**Higd1a, HIG1 domain family member 1A, mitochondrial, Mus musculus [Q9JLR9]**

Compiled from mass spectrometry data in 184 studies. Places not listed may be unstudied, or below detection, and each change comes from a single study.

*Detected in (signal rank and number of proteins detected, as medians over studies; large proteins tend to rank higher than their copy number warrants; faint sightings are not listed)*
• liver-recruited macrophages  rank 400 of 4600 (1 study)
• adipose tissue  rank 670 of 6500 (1 study)
• skeletal muscle fibers  rank 450 of 1800 (1 study)
• neural progenitor cells  rank 1000 of 6300 (1 study)
• dentate gyrus  rank 900 of 4700 (1 study)
• brown adipose tissue  rank 790 of 3300 (5 studies, 460 to 1100)
• heart infarct border zone  rank 760 of 2900 (1 study)
• back skin  rank 860 of 3600 (1 study)
• cardiomyocytes  rank 1200 of 5500 (3 studies, 900 to 2700)
• olfactory bulb  rank 970 of 3600 (1 study)
• right ventricle  rank 1300 of 5000 (2 studies, 920 to 1700)
• round spermatids  rank 1300 of 5200 (1 study)
• γδT17 cells  rank 1500 of 6100 (1 study)
• heart  rank 1200 of 4300 (18 studies, middle half 840 to 1500)
• thoracic aorta  rank 1700 of 7900 (1 study)
• Purkinje cells  rank 1100 of 2600 (1 study)
• kidney cortex  rank 900 of 1800 (1 study)
• cecum  rank 1400 of 4200 (1 study)
• CD8+ T cells  rank 1900 of 7100 (5 studies, 570 to 2700)
• primary hepatocytes  rank 1600 of 4900 (2 studies, 1100 to 2000)
• Th2 cells  rank 1900 of 7100 (1 study)
• gastrocnemius muscle  rank 1500 of 4100 (3 studies, 1200 to 2400)
• kidney  rank 1600 of 4600 (7 studies, 1000 to 3800)
• activated T cells  rank 1200 of 2300 (1 study)
• oocytes  rank 1500 of 3700 (3 studies, 880 to 1900)
• intestinal crypts  rank 1600 of 4100 (1 study)
• hematopoietic progenitor cells  rank 2100 of 6600 (1 study)
• kidney abscess (Mus musculus with Staphylococcus aureus)  rank 1200 of 2100 (1 study)
• CD4+ T cells  rank 2100 of 6100 (3 studies, 1500 to 3200)
• skeletal muscle  rank 1600 of 3700 (5 studies, 1000 to 4600)
• Hepa 1-6 cells  rank 2100 of 6100 (2 studies, 1600 to 2700)
• left ventricle  rank 1900 of 4900 (4 studies, 790 to 3400)
• cerebellum  rank 1700 of 3900 (2 studies, 410 to 3100)
• intestinal epithelial cells  rank 2400 of 7300 (1 study)
• abscess interface (Mus musculus with Staphylococcus aureus)  rank 1300 of 2200 (1 study)
• heart left ventricle  rank 1500 of 2900 (3 studies, 990 to 2300)
• soleus muscle  rank 1700 of 3500 (2 studies, 1600 to 1800)
• sperm  rank 2000 of 4600 (2 studies)
• T cells  rank 2600 of 7400 (1 study)
• colon  rank 1900 of 3900 (5 studies, 1500 to 4300)
• right atrium  rank 2300 of 5500 (1 study)
• late 1-cell embryo  rank 2300 of 5200 (2 studies, 2000 to 2600)
• hippocampal neurons  rank 2900 of 8000 (1 study)
• brain endothelial cells  rank 2500 of 5500 (3 studies, 1700 to 3900)
• BV-2 cells  rank 2800 of 7100 (2 studies, 2500 to 3200)
• alveolar macrophages  rank 2200 of 4000 (1 study)
• corpus callosum  rank 2600 of 5100 (2 studies, 1200 to 4000)
• brain  rank 2900 of 6300 (6 studies, 960 to 5500)
• full-grown oocytes  rank 2100 of 3400 (1 study)
• left atrium  rank 2700 of 5500 (1 study)
• liver  rank 2700 of 5300 (22 studies, middle half 1700 to 3100)
• retinal progenitor cells  rank 2600 of 4700 (1 study)
• embryonic stem cells  rank 2600 of 4700 (7 studies, 310 to 3900)
• proximal colon  rank 2900 of 5900 (1 study)
• late 2-cell embryo  rank 2800 of 5200 (2 studies, 2300 to 3300)
• MII oocytes  rank 2800 of 5200 (2 studies, 2600 to 3000)
• bone marrow-derived macrophages  rank 3100 of 6300 (3 studies, 3000 to 3500)
• calvarial osteoblasts  rank 2800 of 4800 (1 study)
• hippocampus  rank 3100 of 6000 (3 studies, 2500 to 3400)
• cortical cultures  rank 2600 of 4200 (1 study)
• forepaw  rank 2400 of 3500 (1 study)
• cerebral cortex  rank 2700 of 4500 (3 studies, 2400 to 4800)
• cytotoxic T cells  rank 3300 of 6800 (3 studies, 3300 to 3800)
• pancreas  rank 3600 of 7400 (2 studies, 3200 to 4000)
• spinal cord macrophages  rank 3900 of 8400 (1 study)
• cultured microglia  rank 3600 of 7000 (1 study)
• testis  rank 4400 of 9500 (2 studies, 2700 to 6000)
• glomerulus  rank 3900 of 7400 (2 studies, 2600 to 5200)
• intestine  rank 4200 of 8000 (1 study)
• cardiac outflow tract  rank 3700 of 6200 (1 study)
• neural retina  rank 3500 of 5300 (1 study)
• cancer-associated fibroblasts  rank 3500 of 5500 (1 study)
• cortical neurons  rank 3700 of 6000 (1 study)
• microglia  rank 4400 of 7400 (3 studies, 4200 to 4700)
• kidney tubules  rank 4300 of 6600 (1 study)
• IMG microglial cells  rank 4600 of 7300 (1 study)
• small intestine  rank 4600 of 6900 (1 study)
• primary neurons  rank 5600 of 9200 (1 study)
• blood progenitor cells  rank 5600 of 8300 (1 study)

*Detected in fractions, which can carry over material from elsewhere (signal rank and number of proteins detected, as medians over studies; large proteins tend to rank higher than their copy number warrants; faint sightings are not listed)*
• heart, mitochondria  rank 240 of 1500 (4 studies, 150 to 870)
• brain, mitochondria  rank 320 of 1900 (1 study)
• cortical neuron soma, soma  rank 770 of 5800 (1 study)
• liver, membranes  rank 400 of 1600 (1 study)
• brown adipocytes, mitochondria  rank 610 of 3200 (1 study)
• GT1-7 cells, mitochondria  rank 660 of 3400 (1 study)
• heart, membranes  rank 880 of 3800 (2 studies, 740 to 1000)
• GT1-7 cells, light organelle pellet  rank 980 of 3500 (1 study)
• cortical neuron neurites, neurites  rank 1200 of 4500 (1 study)
• embryonic stem cells, nucleus  rank 1800 of 6700 (1 study)
• bone marrow, membranes  rank 2500 of 8500 (1 study)

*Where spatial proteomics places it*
• mitochondrion  liver

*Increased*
• primary B cells from mouse lymph nodes, activated in culture; LPS + IL-4 stimulation vs naive: 3.1× (n=3)
• primary B cells from mouse lymph nodes; activated vs naive: 3.4× (n=3)
• CD19+ B cells sorted from lymph nodes of adult C57BL/6 mice; LPS and IL-4 (24 h) vs naive: 2.3× (n=3)
• splenic CD23+ B cells from mice, purified and stimulated in vitro; TLR9 ligand added vs none, in wild-type B cells stimulated with anti-IgM and anti-CD40: 2.3× (n=4)
• splenic CD23+ B cells from mice, purified and stimulated in vitro; TLR9 ligand added vs none, in Rock1 knockout B cells stimulated with anti-IgM and anti-CD40: 2.1× (n=4)
• B cells purified from lymph nodes of adult C57BL/6 mice; anti-CD40 (40 h) vs naive: 2× (n=3)
• B cells purified from lymph nodes of adult C57BL/6 mice; anti-CD40 + IL-4 (40 h) vs naive: 3× (n=3)
• B cells purified from lymph nodes of adult C57BL/6 mice; anti-IgM (40 h) vs naive: 6.8× (n=3)
• B cells purified from lymph nodes of adult C57BL/6 mice; anti-IgM + anti-CD40 (40 h) vs naive: 10× (n=3); this study has 2 more such comparisons
• membrane fraction of bone marrow cells from INR leukemic mice co-cultured with bone marrow endothelial cells; Compound 27 Elovl1 inhibitor (7 days) vs vehicle: 1.7× (n=3)
• primary CD4+ T cells from mice transduced with an empty vector; CD3/CD28 activation for 24 h vs non-stimulated, empty vector: 1.6× (n=4)
• primary CD4+ T cells from mice transduced with an empty vector; CD3/CD28 activation for 48 h vs non-stimulated, empty vector: 2.1× (n=4)
• CD8+ T cells from wild-type mice; CD3/CD28 stimulation for 48 h vs not stimulated, Foxk1 knockout: 2.3× (n=4)
• mouse embryonic fibroblasts and early iPSC colonies during reprogramming with Yamanaka factors; day 3 vs day 0 of reprogramming, CYLD-deficient: 3.3× (n=3)
• forepaws of mice; RDEB vs wild type, 10 weeks old: 2.9× (n=3)
• mouse embryonic stem cell-derived gastruloids; 48 h vs 0 h: quantified only in 48 h (n=3)
• cultured mouse keratinocytes co-cultured with dermal fibroblasts; Foxn1 overexpression vs GFP control, both in hypoxia: 1.7×
• NIH 3T3 mouse fibroblasts embedded in 3D collagen type I matrices; anoxia vs normoxia, both in soft collagen matrix: 4.7× (n=3)
• NIH 3T3 mouse fibroblasts embedded in 3D collagen type I matrices; anoxia vs normoxia, both in stiff collagen matrix: 3.4× (n=3)
• oocytes isolated from mouse ovaries; postnatal day 21 vs day 15: 1.6× (n=6)
• primary hepatocytes isolated from liver of adult male C57BL/6NTac mice and 2D-cultured vs liver of adult male C57BL/6NTac mice; 24 h 2D culture of primary hepatocytes vs whole liver: quantified only in Cultured 24 h (n=8)
• subcutaneous white adipose tissue of male C57BL/6J mice; cold (5 °C) vs thermoneutral (30 °C), 3 weeks: 4.2× (n=5)

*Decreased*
• blastocysts from C57BL/6J female x PWK/PhJ male mice, cultured in vitro from 8-cell embryos vs full-grown oocytes of C57BL/6J female mice; blastocyst vs full-grown oocyte: 4.2× (n=2)
• tibial bone marrow of adult male C57BL/6JCrl mice; adenine-induced chronic kidney disease vs control diet, both vehicle-treated: 1.9× (n=5)
• C2C12 mouse myoblast cells; Zbed6 knockout vs wild type: 1.6×
• activated CD8+ T cells from mice; NAE1 knockout vs wild type: 2.9× (n=4)
• in vitro activated cytotoxic T lymphocytes from mouse, maintained in IL-2; Usp30 knockout vs wild type, IL-2 maintained: 5.5× (n=4)
• in vitro activated cytotoxic T lymphocytes from mouse, maintained in IL-2; Usp30 knockout vs wild type, both restimulated with anti-CD3 for 4.5 h: 9.2× (n=4)
• in vitro activated cytotoxic T lymphocytes from mouse, maintained in IL-2; Usp30 knockout vs wild type, both restimulated with anti-CD3 for 4.5 h plus cycloheximide: 9× (n=4)
• distal colon of mice; treated vs untreated: 1.6× (n=8)
• L3-5 dorsal root ganglia of 4-week-old female mice; spared nerve injury vs sham, 14 days after surgery: 2.1× (n=5)
• mouse embryonic fibroblasts and early iPSC colonies during reprogramming with Yamanaka factors; CYLD-deficient vs wild-type, day 4 of reprogramming: 1.7× (n=3)
• cultured early preimplantation embryos of mice; untreated culture for 12 h vs 0 h: 2.6× (n=2)
• mouse EPP2 pancreatic cancer cells with doxycycline-induced Cas9; 50 nM rapamycin (40 h) vs DMSO in Ctu1 knockout cells: 1.7× (n=5)
• mouse EPP2 pancreatic cancer cells with doxycycline-induced Cas9; 50 nM rapamycin (40 h) vs DMSO in Elp3 knockout cells: 1.5× (n=5)
• ultrapure mitochondria isolated from hearts of 17-week-old mice; Ssbp1 knockout vs control: 1.7× (n=5)
• heart tissue of mice; heterozygous Chchd10 mutant knock-in vs wild type: 1.9× (n=4)
• Percoll-purified mitochondria from hearts of mice; Polrmt knockout vs control: 1.6× (n=9)
• Percoll-purified mitochondria from hearts of mice; Tfam knockout vs control: 2× (n=2)
• Percoll-purified mitochondria from hearts of mice; Mterf4 knockout vs control: 3.6× (n=4)
• Percoll-purified mitochondria from hearts of mice; Lrpprc knockout vs control: 3.4× (n=3)
• hearts of mice; AAV wild-type Rbm20 vs PBS, in wild-type mice: 1.4× (n=4)
• liver of adult male CD2F1 mice; C26 tumour-bearing cachexia vs PBS control, both vehicle-treated: 1.7× (n=4)
• proximal colon of mice; treated vs untreated: 2× (n=8)
• right ventricle of mice; Pkp2 conditional knockout vs control: 1.5× (n=5)
• right ventricle of adult mice; high-fat diet, L-NAME and chronic hypoxia vs standard chow diet: 1.6× (n=4)

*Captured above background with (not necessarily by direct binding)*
• affinity pull-downs from cultured mouse cells; TUBA4A pull-down vs GFP alone: quantified only in TUBA4A bait (n=8)
• biotinylated proteins captured from hippocampal CA1 pyramidal neurons of mice; PSD95 intrabody-TurboID vs control TurboID, wild-type mice, 6 months: 3× (n=4)

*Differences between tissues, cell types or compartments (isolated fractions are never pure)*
• Mus musculus; isolated brain endothelial cells vs full brain tissue: 2.8× lower (n=4)
• Mus musculus; distal vs proximal colon epithelium: 3× lower (n=4)
• Mus musculus; Lgr5-high cells vs Lgr5-low cells: 2× lower (n=12)

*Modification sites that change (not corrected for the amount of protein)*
• S8 phosphorylation (Q9JLR9): mouse 3T3-L1 adipocytes differentiated in culture; TNF vs untreated, both insulin-stimulated: 3.1× lower (n=4)